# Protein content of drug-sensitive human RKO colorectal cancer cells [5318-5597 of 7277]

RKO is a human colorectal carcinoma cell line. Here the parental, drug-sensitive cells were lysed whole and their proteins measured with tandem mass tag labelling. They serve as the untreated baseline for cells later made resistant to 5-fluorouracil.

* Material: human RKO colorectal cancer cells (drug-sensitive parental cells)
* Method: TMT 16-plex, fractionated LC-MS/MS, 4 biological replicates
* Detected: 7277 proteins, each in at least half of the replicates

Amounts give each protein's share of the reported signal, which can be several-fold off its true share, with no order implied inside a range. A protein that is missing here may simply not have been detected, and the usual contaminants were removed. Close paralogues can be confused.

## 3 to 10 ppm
ABRACL (Costars family protein ABRACL); ACOT8 (Acyl-coenzyme A thioesterase 8); ACVR1 (Activin receptor type-1); ADD3 (Gamma-adducin); AKAP13 (A-kinase anchor protein 13); ALG2 (Alpha-1,3/1,6-mannosyltransferase ALG2); ANAPC16 (Anaphase-promoting complex subunit 16); ANAPC4 (Anaphase-promoting complex subunit 4); ANO10 (Anoctamin-10); AP1S1 (AP-1 complex subunit sigma-1A); AP5Z1 (AP-5 complex subunit zeta-1); ARL14EP (ARL14 effector protein); ARLN (Sarcoplasmic/endoplasmic reticulum calcium ATPase regulator ARLN); ARNT (Aryl hydrocarbon receptor nuclear translocator); ARRDC1 (Arrestin domain-containing protein 1); ASB6 (Ankyrin repeat and SOCS box protein 6); ASCC1 (Activating signal cointegrator 1 complex subunit 1); ATF6 (Cyclic AMP-dependent transcription factor ATF-6 alpha).
ATF7IP (Activating transcription factor 7-interacting protein 1); ATG4B (Cysteine protease ATG4B); ATP11A (Phospholipid-transporting ATPase IH); ATP2B4 (Plasma membrane calcium-transporting ATPase 4); ATP9A (Probable phospholipid-transporting ATPase IIA); ATXN1L (Ataxin-1-like); B4GALT6 (Beta-1,4-galactosyltransferase 6); BET1 (BET1 homolog); BLM (RecQ-like DNA helicase BLM); BLOC1S2 (Biogenesis of lysosome-related organelles complex 1 subunit 2); BNIP2 (BCL2/adenovirus E1B 19 kDa protein-interacting protein 2); BPGM (Bisphosphoglycerate mutase); BSDC1 (BSD domain-containing protein 1); C19orf47 (Uncharacterized protein C19orf47); CAAP1 (Caspase activity and apoptosis inhibitor 1); CAMK2G (Calcium/calmodulin-dependent protein kinase type II subunit gamma); CASP2 (Caspase-2); CBX6 (Chromobox protein homolog 6).
CCDC88C (Protein Daple); CCNB2 (G2/mitotic-specific cyclin-B2); CCP110 (Centriolar coiled-coil protein of 110 kDa); CDC20 (Cell division cycle protein 20 homolog); CDC42EP4 (Cdc42 effector protein 4); CDK11A (Cyclin-dependent kinase 11A); CENATAC (Centrosomal AT-AC splicing factor); CHCHD4 (Mitochondrial intermembrane space import and assembly protein 40); CHD8 (Chromodomain-helicase-DNA-binding protein 8); CHD9 (Chromodomain-helicase-DNA-binding protein 9); CIAO2B (Cytosolic iron-sulfur assembly component 2B); CKAP2L (Cytoskeleton-associated protein 2-like); CLASRP (CLK4-associating serine/arginine rich protein); CLK4 (Dual specificity protein kinase CLK4); CNTROB (Centrobin); COMTD1 (Catechol O-methyltransferase domain-containing protein 1); CPTP (Ceramide-1-phosphate transfer protein); CRBN (Protein cereblon).
CRYZL1 (Quinone oxidoreductase-like protein 1); CXorf38 (Uncharacterized protein CXorf38); D2HGDH (D-2-hydroxyglutarate dehydrogenase, mitochondrial); DAGLB (Diacylglycerol lipase-beta); DERL2 (Derlin-2); DERPC (Decreased expression in renal and prostate cancer protein); DFFB (DNA fragmentation factor subunit beta); DGKQ (Diacylglycerol kinase theta); DLG5 (Disks large homolog 5); DNAJB2 (DnaJ homolog subfamily B member 2); DSCC1 (Sister chromatid cohesion protein DCC1); EEF1AKMT1 (EEF1A lysine methyltransferase 1); EMSY (BRCA2-interacting transcriptional repressor EMSY); ENTPD5 (Nucleoside diphosphate phosphatase ENTPD5); EXTL2 (Exostosin-like 2); FAM221A (Protein FAM221A); FAM89A (Protein FAM89A); FAS (Tumor necrosis factor receptor superfamily member 6).
FBXL20 (F-box/LRR-repeat protein 20); FDX2 (Ferredoxin-2, mitochondrial); FNTB (Protein farnesyltransferase subunit beta); FOXP4 (Forkhead box protein P4); FUT8 (Alpha-(1,6)-fucosyltransferase); GALT (Galactose-1-phosphate uridylyltransferase); GATA4 (Transcription factor GATA-4); GID4 (Glucose-induced degradation protein 4 homolog); GNAI1 (Guanine nucleotide-binding protein G(i) subunit alpha-1); GNPTAB (N-acetylglucosamine-1-phosphotransferase subunits alpha/beta); GRPEL2 (GrpE protein homolog 2, mitochondrial); GULP1 (PTB domain-containing engulfment adapter protein 1); HAUS4 (HAUS augmin-like complex subunit 4); HDAC7 (Histone deacetylase 7); HEMK2 (Methyltransferase HEMK2); HS2ST1 (Heparan sulfate 2-O-sulfotransferase 1); IFRD1 (Interferon-related developmental regulator 1); IMPACT (Protein IMPACT).
INIP (SOSS complex subunit C); IPO13 (Importin-13); ISCA2 (Iron-sulfur cluster assembly 2 homolog, mitochondrial); ITPKB (Inositol-trisphosphate 3-kinase B); JAKMIP2 (Janus kinase and microtubule-interacting protein 2); KBTBD11 (Kelch repeat and BTB domain-containing protein 11); KCNN4 (Intermediate conductance calcium-activated potassium channel protein 4); KCTD3 (BTB/POZ domain-containing protein KCTD3); KDM5A (Lysine-specific demethylase 5A); KHK (Ketohexokinase); KIF18B (Kinesin-like protein KIF18B); KIF5C (Kinesin heavy chain isoform 5C); KLF16 (Krueppel-like factor 16); KLHDC10 (Kelch domain-containing protein 10); KLHL11 (Kelch-like protein 11); KLHL12 (Kelch-like protein 12); KLHL7 (Kelch-like protein 7); KRIT1 (Krev interaction trapped protein 1).
LAMB2 (Laminin subunit beta-2); LAMTOR4 (Ragulator complex protein LAMTOR4); LAPTM4A (Lysosomal-associated transmembrane protein 4A); LDB1 (LIM domain-binding protein 1); LGMN (Legumain); LPCAT2 (Lysophosphatidylcholine acyltransferase 2); LRP10 (Low-density lipoprotein receptor-related protein 10); LRP12 (Low-density lipoprotein receptor-related protein 12); LRRC42 (Leucine-rich repeat-containing protein 42); LSM7 (U6 snRNA-associated Sm-like protein LSm7); LTN1 (E3 ubiquitin-protein ligase listerin); MAEA (E3 ubiquitin-protein transferase MAEA); MANBA (Beta-mannosidase); MAP3K4 (Mitogen-activated protein kinase kinase kinase 4); MAP4K3 (Mitogen-activated protein kinase kinase kinase kinase 3); MAPK7 (Mitogen-activated protein kinase 7); MARCHF6 (E3 ubiquitin-protein ligase MARCHF6); MED13 (Mediator of RNA polymerase II transcription subunit 13).
MED26 (Mediator of RNA polymerase II transcription subunit 26); MEF2D (Myocyte-specific enhancer factor 2D); MELK (Maternal embryonic leucine zipper kinase); METTL15 (12S rRNA N(4)-cytidine methyltransferase METTL15); METTL17 (Ribosome assembly protein METTL17, mitochondrial); MEX3A (RNA-binding protein MEX3A); MFAP3 (Microfibril-associated glycoprotein 3); MIGA2 (Mitoguardin 2); MIS18BP1 (Mis18-binding protein 1); MITD1 (MIT domain-containing protein 1); MOCOS (Molybdenum cofactor sulfurase); MPP2 (MAGUK p55 subfamily member 2); MRPL23 (Large ribosomal subunit protein uL23m); MSANTD2 (Myb/SANT-like DNA-binding domain-containing protein 2); MSL2 (E3 ubiquitin-protein ligase MSL2); MT1HL1 (Metallothionein 1H-like protein 1); MTNAP1 (Mitochondrial nucleoid-associated protein 1); MTO1 (5-taurinomethyluridine-[tRNA] synthase subunit MTO1, mitochondrial).
MXRA7 (Matrix-remodeling-associated protein 7); MYCBP (c-Myc-binding protein); N4BP2L2 (NEDD4-binding protein 2-like 2); N4BP3 (NEDD4-binding protein 3); NAA40 (N-alpha-acetyltransferase 40); NABP2 (SOSS complex subunit B1); NEU1 (Sialidase-1); NME3 (Nucleoside diphosphate kinase 3); NMRAL1 (NmrA-like family domain-containing protein 1); NR2F1 (COUP transcription factor 1); NUFIP1 (FMR1-interacting protein NUFIP1); OSGEPL1 (tRNA N6-adenosine threonylcarbamoyltransferase, mitochondrial); PAFAH2 (Platelet-activating factor acetylhydrolase 2, cytoplasmic); PALM3 (Paralemmin-3); PARP10 (Protein mono-ADP-ribosyltransferase PARP10); PARS2 (Probable proline--tRNA ligase, mitochondrial); PCBP4 (Poly(rC)-binding protein 4); PCYOX1L (Prenylcysteine oxidase 1-like).
PDCD2 (Programmed cell death protein 2); PDCL (Phosducin-like protein); PDSS2 (All trans-polyprenyl-diphosphate synthase PDSS2); PEAK1 (Inactive tyrosine-protein kinase PEAK1); PET100 (Protein PET100 homolog, mitochondrial); PGGT1B (Geranylgeranyl transferase type-1 subunit beta); PHF2 (Lysine-specific demethylase PHF2); PIEZO1 (Piezo-type mechanosensitive ion channel component 1); PIGK (GPI-anchor transamidase); PIGO (GPI ethanolamine phosphate transferase 3, catalytic subunit); PLEKHA3 (Pleckstrin homology domain-containing family A member 3); PLEKHG3 (Pleckstrin homology domain-containing family G member 3); PLPP2 (Phospholipid phosphatase 2); PODXL2 (Podocalyxin-like protein 2); POLE2 (DNA polymerase epsilon subunit 2); POLK (DNA polymerase kappa); POU2F1 (POU domain, class 2, transcription factor 1); PPP3R1 (Calcineurin subunit B type 1).
PPTC7 (Protein phosphatase PTC7 homolog); PRC1 (Protein regulator of cytokinesis 1); PRKAB1 (5'-AMP-activated protein kinase subunit beta-1); PRMT3 (Protein arginine N-methyltransferase 3); PRR36 (Proline-rich protein 36); PTGR2 (Prostaglandin reductase 2); PTPN12 (Tyrosine-protein phosphatase non-receptor type 12); PUSL1 (tRNA pseudouridine synthase-like 1); RAB27A (Ras-related protein Rab-27A); RAD54B (DNA repair and recombination protein RAD54B); RAPGEF6 (Rap guanine nucleotide exchange factor 6); RASA2 (Ras GTPase-activating protein 2); RASA3 (Ras GTPase-activating protein 3); RBFA (Putative ribosome-binding factor A, mitochondrial); RC3H1 (Roquin-1); RC3H2 (Roquin-2); RCHY1 (RING finger and CHY zinc finger domain-containing protein 1); RGPD5 (RANBP2-like and GRIP domain-containing protein 5/6).
RIC8B (Chaperone Ric-8B); RILPL2 (RILP-like protein 2); RMC1 (Regulator of MON1-CCZ1 complex); RNF220 (E3 ubiquitin-protein ligase RNF220); RNF41 (E3 ubiquitin-protein ligase NRDP1); ROMO1 (Reactive oxygen species modulator 1); RTTN (Rotatin); SAT2 (Thialysine N-epsilon-acetyltransferase); SCARF1 (Scavenger receptor class F member 1); SDC1 (Syndecan-1); SEC14L1 (SEC14-like protein 1); SECISBP2 (Selenocysteine insertion sequence-binding protein 2); SECISBP2L (Selenocysteine insertion sequence-binding protein 2-like); SELENOI (Ethanolaminephosphotransferase 1); SELENOK (Selenoprotein K); SIGMAR1 (Sigma non-opioid intracellular receptor 1); SIPA1L3 (Signal-induced proliferation-associated 1-like protein 3); SLC17A5 (Sialin).
SLC1A4 (Neutral amino acid transporter A); SLC25A21 (Mitochondrial 2-oxodicarboxylate carrier); SLC25A40 (Mitochondrial glutathione transporter SLC25A40); SLC25A46 (Mitochondrial outer membrane protein SLC25A46); SLC9A6 (Sodium/hydrogen exchanger 6); SMAD2 (Mothers against decapentaplegic homolog 2); SMG7 (Nonsense-mediated mRNA decay factor SMG7); SMPD2 (Sphingomyelin phosphodiesterase 2); SNAPC2 (snRNA-activating protein complex subunit 2); SNX17 (Sorting nexin-17); SP140L (Nuclear body protein SP140-like protein); SPECC1 (Cytospin-B); SPIRE1 (Protein spire homolog 1); STAT2 (Signal transducer and activator of transcription 2); STEAP1 (STEAP1 protein); STEAP2 (Metalloreductase STEAP2); STK38 (Serine/threonine-protein kinase 38); STX10 (Syntaxin-10).
STXBP4 (Syntaxin-binding protein 4); TAB2 (TGF-beta-activated kinase 1 and MAP3K7-binding protein 2); TBCEL (Tubulin-specific chaperone cofactor E-like protein); TCP11L1 (T-complex protein 11-like protein 1); TECPR1 (Tectonin beta-propeller repeat-containing protein 1); TMEM104 (Transmembrane protein 104); TMEM126B (Complex I assembly factor TMEM126B, mitochondrial); TMEM131 (Transmembrane protein 131); TMX4 (Thioredoxin-related transmembrane protein 4); TPRN (Taperin); TRAF3 (TNF receptor-associated factor 3); TRAPPC12 (Trafficking protein particle complex subunit 12); TRIM44 (Tripartite motif-containing protein 44); TRIOBP (TRIO and F-actin-binding protein); TRPT1 (tRNA 2'-phosphotransferase 1); TUBB8 (Tubulin beta-8 chain); TYW3 (tRNA wybutosine-synthesizing protein 3 homolog); UBE2A (Ubiquitin-conjugating enzyme E2 A).
UBE2Q1 (Ubiquitin-conjugating enzyme E2 Q1); UBP1 (Upstream-binding protein 1); UBXN8 (UBX domain-containing protein 8); ULBP2 (UL16-binding protein 2); UNC119 (Protein unc-119 homolog A); UQCC3 (Ubiquinol-cytochrome-c reductase complex assembly factor 3); UQCC4 (Ubiquinol-cytochrome c reductase complex assembly factor 4); USP30 (Ubiquitin carboxyl-terminal hydrolase 30); USP34 (Ubiquitin carboxyl-terminal hydrolase 34); USP38 (Ubiquitin carboxyl-terminal hydrolase 38); WDR59 (GATOR2 complex protein WDR59); WIPI2 (WD repeat domain phosphoinositide-interacting protein 2); WWP2 (NEDD4-like E3 ubiquitin-protein ligase WWP2); YIPF3 (Protein YIPF3); YIPF6 (Protein YIPF6); ZBTB1 (Zinc finger and BTB domain-containing protein 1); ZBTB14 (Zinc finger and BTB domain-containing protein 14); ZBTB33 (Transcriptional regulator Kaiso).
ZBTB40 (Zinc finger and BTB domain-containing protein 40); ZDHHC18 (Palmitoyltransferase ZDHHC18); ZFAND3 (AN1-type zinc finger protein 3); ZFP1 (Zinc finger protein 1 homolog); ZMYM1 (Zinc finger MYM-type protein 1); ZNF507 (Zinc finger protein 507); ZNF516 (Zinc finger protein 516); ZNF800 (Zinc finger protein 800); ZNF878 (Zinc finger protein 878); ZNHIT2 (Zinc finger HIT domain-containing protein 2).